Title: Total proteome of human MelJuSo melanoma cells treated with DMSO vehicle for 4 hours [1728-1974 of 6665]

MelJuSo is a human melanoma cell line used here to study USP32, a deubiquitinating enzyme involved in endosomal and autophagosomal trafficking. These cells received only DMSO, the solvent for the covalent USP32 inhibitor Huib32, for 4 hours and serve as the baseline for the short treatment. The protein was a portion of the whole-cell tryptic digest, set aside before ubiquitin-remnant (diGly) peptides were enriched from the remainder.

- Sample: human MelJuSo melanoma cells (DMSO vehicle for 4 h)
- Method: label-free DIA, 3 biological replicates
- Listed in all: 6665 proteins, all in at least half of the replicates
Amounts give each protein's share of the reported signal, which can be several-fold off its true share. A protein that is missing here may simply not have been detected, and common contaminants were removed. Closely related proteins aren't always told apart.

Gene	Amount (ppm)
SAMHD1	89
NOMO1	89
ATP5PF	89
NT5C	89
ESYT1	89
NUDT2	89
RHEB	89
RAB3D/RAB3A/RAB13/…	88
RAE1	88
CTSB	88
MRRF	88
PTCD3	88
RHOG	88
PDCD11	88
ATP1B1	88
CIAO2B	88
MAK16	88
WDR75	88
SLK	88
SEPHS1	88
PICALM	88
PPP1R7	87
MINPP1	87
CAMK2D	87
VAMP3	87
TSN	87
MRPL1	87
KRI1	87
PARN	87
CUL1	87
STMN2	87
SLC35B2	87
RBM42	87
SMARCE1	87
TMA16	87
ITGB8	87
PGAM5	86
SF3B4	86
SARNP	86
CCNB1	86
FBXO30	86
LSM1	86
CLPP	86
NIF3L1	86
SOD1	86
RAD23A	86
WDR3	86
TNFRSF10B	86
GNA11	86
GSDMD	86
LDLR	86
PDXDC1	86
SHMT1	85
AXL	85
OGA	85
ZNF706	85
KIF2C	85
GRIPAP1	85
DCXR	85
UGGT2/UGGT1	85
CSTF2T	85
TERF2IP	85
WDR18	85
NDUFB1	84
ALDH16A1	84
NRP2	84
PFDN4	84
UBLCP1	84
PSPH	84
LIG1	84
TMEM33	84
ACBD3	84
PAPSS1	84
TXNL4A	84
XPO7	84
TMEM263	84
ABCF3	84
LANCL1	84
BPGM	84
NEU1	83
SNAP23	83
MRPL45	83
GMPPA	83
SLC38A1	83
MSI2	83
SNX17	83
ABCF1	83
ZYX	83
MICOS13	83
STK10	83
GTF3C5	83
NSUN5	82
PLAA	82
ZMPSTE24	82
NT5DC1	82
GOLPH3	82
ESYT2	82
GBF1	82
MRPL28	82
UBR4	82
NUP160	82
DAG1	82
TIMM23	82
TPMT	82
RPL37	82
TIMM8A	82
RMDN3	81
USP10	81
SNRPC	81
ITGA3	81
IRS2	81
OGFOD1	81
PDE12	81
IWS1	81
ABCC1	81
ATL2	81
DHX30	81
BTAF1	81
CYFIP1	81
MAT2B	81
UBE2T	81
MRPS7	81
ETHE1	81
PCYOX1	81
FAM98A	81
TM9SF1	81
RIF1	81
UBA5	81
USO1	81
SLC25A11	80
FRYL	80
NAA10	80
SYMPK	80
TOLLIP	80
FNTA	80
CBR3	80
UBQLN1	80
MRPL46	80
CSNK1A1	80
RBM15	80
CNOT7	80
DECR1	80
GRPEL1	80
APPL1	80
NDUFV1	80
SEC61B	80
ADGRE5	80
HS1BP3	79
DCTN1	79
SCCPDH	79
SAFB2	79
PCLAF	79
PALS2	79
DNAJC3	79
PAF1	79
TIAL1	79
CYP51A1	79
GOSR2	79
GNL2	79
QRICH1	79
COPS5	79
MRPL15	79
MRPL17	79
SMARCC2	79
THUMPD3	79
ANXA4	79
VPS16	79
PRIM2	79
DNAAF5	79
NDRG3	79
SEC24B	78
L3HYPDH	78
ADPGK	78
DHX36	78
PNPO	78
ALDH1B1	78
UBTF	78
PPP4R2	78
MAPK14	78
WTAP	78
QDPR	78
MRPL13	78
DDX24	78
MRPL38	78
SEC24A	77
NFATC2IP	77
HMGB3	77
PGM2	77
ASAH1	77
MCMBP	77
RPP25	77
CDCA8	77
DNAJB11	77
FAF1	77
MYCBP	77
CAT	77
SAMM50	77
NAB2	77
PPP4R3A	76
CDK6	76
NOL11	76
LAPTM4B	76
PLCG1	76
RBM25	76
YKT6	76
ELP1	76
YY1	76
MRPL47	76
IMPA1	76
PITPNB	76
POLR1A	76
ARMC6	76
NDUFS5	76
DARS2	76
ILKAP	76
POLDIP3	76
SKA3	75
PDAP1	75
POLR1B	75
PANK4	75
UBA6	75
WDR11	75
CHMP4B	75
FLII	75
NUP43	75
SCARB2	75
GINS3	75
GEMIN5	75
NOL10	75
SART3	75
DHPS	75
AK4	75
DCBLD2	75
NOP53	75
CLASP1	75
NUDCD1	75
UCK2	75
CEMIP2	74
RBBP9	74
MRI1	74
TFCP2	74
RPE	74
SOAT1	74
DIP2B	74
NSDHL	74
YTHDF2	74
MLH1	74